Enolase (eno) in Pseudomonas aeruginosa

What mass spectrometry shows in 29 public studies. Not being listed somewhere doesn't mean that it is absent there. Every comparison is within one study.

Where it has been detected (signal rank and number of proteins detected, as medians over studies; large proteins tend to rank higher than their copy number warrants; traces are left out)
- cultured cells	no. 120 of 2500 (22 studies, middle half 100 to 160)
- intracellular in epithelial cells (Pseudomonas aeruginosa with Homo sapiens)	no. 210 of 4200 (1 study)
- cultured cells (Pseudomonas aeruginosa with Pseudomonas phage phiKZ)	no. 220 of 3000 (2 studies, 160 to 270)
- cultured cells (Pseudomonas aeruginosa with Pseudomonas phage WCHPA-P1)	no. 360 of 3400 (1 study)
- pellicle biofilm	no. 1100 of 1800 (1 study)

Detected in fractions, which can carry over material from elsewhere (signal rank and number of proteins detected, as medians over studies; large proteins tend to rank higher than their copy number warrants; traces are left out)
- cultured cells, cell surface	no. 37 of 930 (1 study)
- cultured cells, soluble fraction	no. 77 of 2200 (1 study)
- cultured cells, membranes	no. 140 of 3600 (1 study)
- cultured cells, extracellular vesicles	no. 450 of 1800 (1 study)

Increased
- nutrient-replete growth vs 48 h nitrogen starvation [Pseudomonas aeruginosa UCBPP-PA14 cells in MOPS minimal medium]: 2.9-fold (n=4)

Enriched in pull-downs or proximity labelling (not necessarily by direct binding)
- heme probe IW02 vs DMSO [probe-labelled, biotin-enriched proteins from Pseudomonas aeruginosa PAO1 cells]: 2.2-fold (n=4)